Homo sapiens EVC2 (Limbin)

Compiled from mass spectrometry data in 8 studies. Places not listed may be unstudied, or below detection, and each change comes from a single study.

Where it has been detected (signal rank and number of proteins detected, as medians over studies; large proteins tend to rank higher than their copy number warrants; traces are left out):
SEM cells	no. 420 of 8100 (1 study)
IMR-32 cells	no. 1300 of 3200 (1 study)
PANC-1 cells	no. 5300 of 8600 (1 study)

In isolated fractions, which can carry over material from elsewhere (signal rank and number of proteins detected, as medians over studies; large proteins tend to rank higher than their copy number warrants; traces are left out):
red blood cells, membranes	no. 95 of 440 (1 study)
red blood cells, membrane vesicles	no. 120 of 410 (1 study)
ARPE-19 cells, extracellular vesicles	no. 490 of 1700 (1 study)

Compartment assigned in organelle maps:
nucleus	NCI-H1568 cells

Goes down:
influenza A virus infection (18 h) vs mock, in human A549 cells: quantified only in mock (n=3)
pomalidomide (24 h) vs DMSO, in human MM.1S multiple myeloma cells: 1.7× (n=2)